# Rattus norvegicus Myoglobin (Mb)

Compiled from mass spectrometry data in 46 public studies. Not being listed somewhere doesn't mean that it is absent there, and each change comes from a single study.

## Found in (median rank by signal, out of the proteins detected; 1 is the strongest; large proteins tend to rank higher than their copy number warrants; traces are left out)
* left ventricle — rank 7 of 5400 (1 study)
* right ventricle — rank 10 of 3200 (2 studies, 10 to 11)
* heart left ventricle — rank 14 of 3000 (6 studies, 4 to 26)
* muscle — rank 11 of 1400 (1 study)
* right atrium — rank 22 of 5700 (1 study)
* left atrium — rank 24 of 5600 (1 study)
* heart — rank 16 of 2100 (14 studies, middle half 10 to 22)
* heart ventricle — rank 22 of 2100 (1 study)
* plantaris muscle — rank 28 of 1100 (1 study)
* gastrocnemius muscle — rank 22 of 400 (1 study)
* cardiomyocytes — rank 68 of 3500 (4 studies, 15 to 940)
* cochlea — rank 60 of 2000 (1 study)
* skeletal muscle — rank 81 of 2600 (2 studies, 64 to 98)
* tibialis anterior muscle — rank 49 of 640 (1 study)
* cerebrospinal fluid — rank 240 of 480 (1 study)
* lung — rank 1200 of 7600 (2 studies, 800 to 1700)
* thymus — rank 890 of 3800 (1 study)
* urine — rank 720 of 1900 (1 study)
* cardiomyocyte-neuron co-culture — rank 860 of 2500 (1 study)
* cardiac fibroblasts — rank 950 of 2800 (1 study)
* atrial cardiomyocytes — rank 1800 of 4400 (1 study)
* neurointermediate lobe of pituitary — rank 2500 of 7000 (1 study)
* spleen — rank 1700 of 2600 (1 study)
* brain — rank 2100 of 3500 (3 studies, 930 to 3400)
* kidney — rank 4600 of 7600 (2 studies, 4100 to 5100)

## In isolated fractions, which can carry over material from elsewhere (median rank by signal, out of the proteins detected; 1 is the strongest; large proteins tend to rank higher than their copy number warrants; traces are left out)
* heart, mitochondria — rank 24 of 790 (1 study)
* right ventricle, mitochondria — rank 170 of 2500 (1 study)

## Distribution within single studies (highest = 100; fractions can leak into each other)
* right ventricle 100, left ventricle 90, right atrium 37, left atrium 34
* heart 100, skeletal muscle 54, brain 3, spleen 1, down to testis 1
* skeletal muscle 100, lung 1

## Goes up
* membrane-enriched fraction of rat L6 myoblast cell line differentiated into myotubes | 7-day myotubes vs undifferentiated myoblasts | 27x (n=3)

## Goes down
* neonatal rat ventricular myocytes in culture | Tbx18 transduction vs GFP transduction | 2.9x (n=5)

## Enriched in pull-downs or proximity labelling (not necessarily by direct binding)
* streptavidin pull-downs from adult rat cardiomyocytes expressing Cavβ2b-V5-APEX2, treated with biotin-phenol | biotinylated (+H2O2) vs non-activated (-H2O2) Cavβ2b-APEX2 pull-down | 25x (n=3)

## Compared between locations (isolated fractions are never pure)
* Rattus norvegicus | cardiac fibroblasts vs cardiomyocytes | 20x lower (n=3)
* heart tissue of rats | left atrium vs left ventricle | 2.7x lower (n=3)
* Rattus norvegicus | liver vs brain | 5.2x lower (n=8, technical repeats)
* Rattus norvegicus | lung vs kidney | quantified only in lung (n=4)
* Rattus norvegicus | skeletal muscle vs liver, both fresh frozen | 2400x higher (n=4)
* heart tissue of rats | right atrium vs right ventricle | 2.6x lower (n=3)
* Rattus norvegicus | leg muscle vs kidney | quantified only in leg muscle (n=4)